== Mus musculus High mobility group nucleosome-binding domain-containing protein 5 (Hmgn5) (entries 1 to 180 of 360) ==

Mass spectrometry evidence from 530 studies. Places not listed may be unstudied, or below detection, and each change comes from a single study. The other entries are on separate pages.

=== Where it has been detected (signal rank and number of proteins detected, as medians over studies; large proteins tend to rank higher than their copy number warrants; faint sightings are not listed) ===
forebrain	no. 110 of 7600 (1 study)
ML-1 cells	no. 140 of 7000 (1 study)
embryo head	no. 220 of 7400 (1 study)
preMegE bone marrow progenitors	no. 210 of 4200 (1 study)
preCFU-E bone marrow progenitors	no. 310 of 4400 (1 study)
blood basophils	no. 300 of 3700 (1 study)
pancreatic cancer cells	no. 430 of 7100 (1 study)
activated splenocytes	no. 390 of 5000 (1 study)
N9 microglia	no. 540 of 6300 (1 study)
lineage-negative bone marrow cells	no. 440 of 4000 (1 study)
blood progenitor cells	no. 700 of 8300 (1 study)
lymph node T cells	no. 740 of 7000 (1 study)
diaphragm	no. 730 of 6100 (1 study)
colonic mucus	no. 400 of 1500 (1 study)
bone marrow pro/pre-B cells	no. 660 of 4200 (1 study)
hematopoietic stem cells	no. 420 of 1500 (3 studies, 380 to 940)
T cells	no. 860 of 6100 (3 studies, 500 to 880)
spinal cord neural stem cells	no. 820 of 5400 (1 study)
B cells	no. 880 of 6000 (3 studies, 410 to 1000)
spleen B cells	no. 870 of 5900 (2 studies, 780 to 960)
hepatocytes	no. 840 of 5300 (4 studies, 370 to 1200)
MutuDC cells	no. 940 of 6400 (1 study)
B16 cells	no. 880 of 5600 (1 study)
cortical neurons	no. 950 of 6500 (4 studies, 710 to 4100)
mast cells	no. 970 of 6600 (1 study)
LLC cells	no. 920 of 5500 (1 study)
synovial fluid	no. 550 of 2000 (1 study)
leukemia stem cells	no. 980 of 6100 (2 studies, 600 to 1400)
NSC-34 cells	no. 1000 of 6300 (1 study)
colon epithelium (Mus musculus with Citrobacter rodentium)	no. 1000 of 6300 (1 study)
inhibitory forebrain neurons	no. 800 of 3800 (1 study)
Hoxb8-FL cells	no. 700 of 2600 (1 study)
bEnd.3 cells	no. 1000 of 5300 (2 studies, 960 to 1100)
naive CD8+ T cells	no. 950 of 4700 (2 studies, 570 to 1300)
CLU177 cells	no. 900 of 4100 (1 study)
Ba/F3 cells	no. 980 of 4900 (3 studies, 330 to 1300)
retina	no. 780 of 3000 (14 studies, middle half 370 to 940)
paw skin	no. 1200 of 6900 (2 studies, 920 to 1400)
mini-oocytes	no. 1100 of 6000 (1 study)
GT1-7 cells	no. 880 of 3700 (1 study)
IMG microglial cells	no. 1300 of 7700 (2 studies, 990 to 1600)
hematopoietic progenitor cells	no. 1200 of 6600 (1 study)
J774A.1 cells	no. 1100 of 5900 (1 study)
neural retina	no. 1200 of 6200 (2 studies, 1000 to 1300)
mammary xenograft tumor (Homo sapiens with Mus musculus)	no. 1400 of 8100 (1 study)
AML cells	no. 1200 of 5600 (1 study)
neocortex	no. 1100 of 5100 (1 study)
small intestine	no. 1200 of 5200 (1 study)
large intestine	no. 1400 of 7300 (1 study)
CD4+ T cells	no. 1300 of 6600 (8 studies, middle half 1200 to 2200)
distal colon	no. 1300 of 6000 (1 study)
mesangial cells	no. 970 of 3500 (1 study)
astrocytes	no. 1300 of 6200 (1 study)
renal proximal tubule cells	no. 760 of 2000 (1 study)
intestine	no. 1500 of 7600 (3 studies, 880 to 1500)
cornea	no. 580 of 1100 (1 study)
sublingual gland	no. 1100 of 3900 (1 study)
femur	no. 1400 of 6200 (1 study)
neural progenitor cells	no. 1200 of 4600 (2 studies, 990 to 1400)
proximal colon	no. 1400 of 5900 (1 study)
BMA3.1A7 cells	no. 1400 of 5500 (1 study)
colon (Mus musculus with Citrobacter rodentium)	no. 1300 of 4700 (1 study)
natural killer cells	no. 1200 of 4600 (2 studies, 470 to 2000)
submandibular gland	no. 1200 of 3900 (1 study)
KP-1 cells	no. 1100 of 3600 (1 study)
lung adenocarcinoma cells	no. 1400 of 5500 (1 study)
aorta	no. 1300 of 4800 (1 study)
liver sinusoidal endothelial cells	no. 1500 of 6500 (1 study)
ileum	no. 1500 of 6100 (1 study)
aortic arch	no. 800 of 1700 (1 study)
anterior presomitic mesoderm	no. 1700 of 7500 (1 study)
glomerular endothelial cells	no. 1200 of 4000 (1 study)
intestinal organoids	no. 1300 of 4600 (3 studies, 930 to 2300)
immortalized bone marrow-derived macrophages	no. 1300 of 4400 (5 studies, 1100 to 1700)
pancreatic epithelial cells	no. 1500 of 5400 (1 study)
glomeruli	no. 2000 of 9700 (1 study)
forearm bone	no. 1600 of 6400 (1 study)
bone marrow	no. 1300 of 4400 (4 studies, 1100 to 2300)
cortex	no. 1600 of 6700 (1 study)
tendon	no. 1200 of 3600 (1 study)
cortical cultures	no. 1000 of 2700 (2 studies, 380 to 1700)
spleen	no. 1600 of 6600 (11 studies, middle half 1400 to 2400)
right atrium	no. 1500 of 5500 (2 studies, 1300 to 1700)
left atrium	no. 1500 of 5300 (2 studies, 1400 to 1500)
alveolar type 2 cells	no. 1200 of 3700 (1 study)
posterior presomitic mesoderm	no. 1800 of 7400 (1 study)
pelvis	no. 1600 of 6100 (1 study)
pancreatic islets	no. 1600 of 5900 (5 studies, 860 to 2300)
thymus	no. 1800 of 7800 (3 studies, 620 to 2700)
peritoneal exudate cells	no. 1400 of 4700 (1 study)
intestinal epithelial cells	no. 1800 of 7300 (1 study)
spleen T cells	no. 1200 of 3300 (1 study)
MIN6 cells	no. 1600 of 5600 (2 studies, 1300 to 1900)
peritoneal mast cells	no. 1500 of 4700 (1 study)
marginal zone B cells	no. 1500 of 4900 (1 study)
splenic marginal zone B cells	no. 1500 of 4900 (1 study)
bone marrow neutrophils	no. 1300 of 3800 (2 studies, 1000 to 1700)
KPK cells	no. 1300 of 3700 (1 study)
CD8+ T cells	no. 1800 of 6500 (15 studies, middle half 1400 to 2400)
Th17 cells	no. 1500 of 4600 (2 studies, 1100 to 1900)
lung	no. 1800 of 6300 (15 studies, middle half 1500 to 2600)
somites	no. 1900 of 7500 (1 study)
colon epithelial cells	no. 1500 of 4700 (5 studies, 360 to 1700)
liver	no. 1600 of 5100 (78 studies, middle half 1100 to 2100)
activated B cells	no. 2000 of 7800 (2 studies)
head	no. 1800 of 5800 (1 study)
glomerulus	no. 1700 of 5100 (4 studies, 1000 to 3700)
thalamus	no. 2200 of 8800 (1 study)
bone marrow inflammatory monocytes	no. 1900 of 6700 (1 study)
aortic root	no. 1200 of 2400 (1 study)
cecum	no. 1600 of 4200 (1 study)
CGR8 cells	no. 1900 of 6000 (1 study)
primary hepatocytes	no. 1700 of 4900 (2 studies, 960 to 2500)
cortical cultures (Mus musculus with Human alphaherpesvirus 1)	no. 1600 of 4100 (1 study)
muscle	no. 1500 of 3500 (2 studies, 1100 to 1900)
mammary tumor cells	no. 1300 of 2800 (2 studies, 1300 to 1400)
MH22a cells	no. 2000 of 6300 (1 study)
induced regulatory T cells	no. 1500 of 3800 (1 study)
lung tumor	no. 1700 of 4400 (1 study)
muscle stem cells	no. 2000 of 5900 (2 studies, 1900 to 2000)
Pfa1 cells	no. 1600 of 4100 (1 study)
neuroblastoma tumor	no. 2400 of 8200 (2 studies, 1400 to 3300)
cardiac outflow tract	no. 2100 of 6200 (1 study)
jejunum	no. 1600 of 3600 (3 studies, 340 to 3200)
brain endothelial cells	no. 1700 of 4300 (5 studies, 1300 to 2200)
ovary	no. 2200 of 6900 (2 studies, 1900 to 2600)
cardiomyocytes	no. 2000 of 5800 (2 studies, 1300 to 2800)
cortical astrocytes	no. 2200 of 6500 (1 study)
kidney cortex	no. 1100 of 1800 (1 study)
Th2 cells	no. 2300 of 7200 (2 studies, 420 to 4200)
embryonic fibroblasts	no. 2000 of 5500 (17 studies, middle half 1200 to 2900)
embryonic cerebral cortex	no. 2200 of 6200 (2 studies, 910 to 3400)
activated T cells	no. 1300 of 2300 (1 study)
testis	no. 2100 of 5900 (7 studies, 1500 to 3700)
dentate gyrus granule cell layer	no. 1700 of 3700 (1 study)
NCU10K cells	no. 1700 of 3600 (1 study)
superior mesenteric artery	no. 1400 of 2400 (1 study)
RIL-175 cells	no. 1200 of 1900 (1 study)
blastocyst	no. 1900 of 4400 (3 studies, 1300 to 2300)
colon	no. 1800 of 3900 (9 studies, middle half 1300 to 2000)
pluripotent stem cells	no. 2400 of 7000 (1 study)
RAW264.7 cells	no. 2100 of 5300 (3 studies, 2100 to 2700)
thoracic aorta	no. 2600 of 7900 (1 study)
cortical thymic epithelial cells	no. 1600 of 2900 (1 study)
right ventricle	no. 2100 of 5100 (1 study)
kidney	no. 2200 of 5800 (19 studies, middle half 1500 to 2600)
small intestine epithelium	no. 1900 of 4200 (2 studies, 1700 to 2200)
lens fiber cells	no. 1400 of 2400 (1 study)
cytotoxic T cells	no. 2400 of 6600 (5 studies, 2000 to 2600)
B16-F10 cells	no. 2600 of 7400 (1 study)
NIH-3T3 cells	no. 2000 of 4600 (6 studies, 620 to 3900)
adipose tissue	no. 2400 of 6500 (1 study)
oocytes	no. 1400 of 2000 (1 study)
pancreas	no. 2600 of 7400 (2 studies, 2600 to 2700)
calvaria	no. 2100 of 4600 (1 study)
intestinal crypts	no. 1900 of 3800 (2 studies, 1600 to 2100)
kidney abscess (Mus musculus with Staphylococcus aureus)	no. 1400 of 2100 (1 study)
BV-2 cells	no. 2400 of 6200 (3 studies, 960 to 2700)
preosteoclasts	no. 2300 of 5600 (1 study)
AML12 cells	no. 2000 of 4100 (3 studies, 1700 to 3300)
cerebrospinal fluid	no. 1600 of 2800 (1 study)
C2C12 cells	no. 2400 of 6100 (2 studies, 2200 to 2600)
stomach	no. 2800 of 7700 (3 studies, 2200 to 2800)
gonadal adipose tissue	no. 2500 of 6400 (1 study)
muscle-tendon junction	no. 1900 of 3400 (1 study)
Neuro-2a cells	no. 2700 of 7200 (2 studies, 2000 to 3400)
circle of Willis	no. 2000 of 4000 (1 study)
neural stem cells	no. 2000 of 4000 (3 studies, 1200 to 2300)
Hoxb8 progenitor cells	no. 2200 of 4800 (1 study)
lung neutrophils	no. 2000 of 4000 (2 studies, 1500 to 2600)
cerebellum	no. 1900 of 3600 (7 studies, 850 to 4700)
tenocytes	no. 2600 of 6200 (1 study)
late 2-cell embryo	no. 2400 of 5200 (2 studies, 2100 to 2600)
RAW264.7 cells (Mus musculus with Streptococcus suis)	no. 1800 of 2800 (1 study)
olfactory bulb	no. 2000 of 3600 (1 study)
MPC3 cells	no. 1700 of 2500 (1 study)
reticulocytes	no. 1700 of 2500 (1 study)
heart	no. 2300 of 4700 (16 studies, middle half 2000 to 2500)
naive CD4+ T cells	no. 1900 of 3100 (1 study)
E0771 cells	no. 2600 of 6000 (1 study)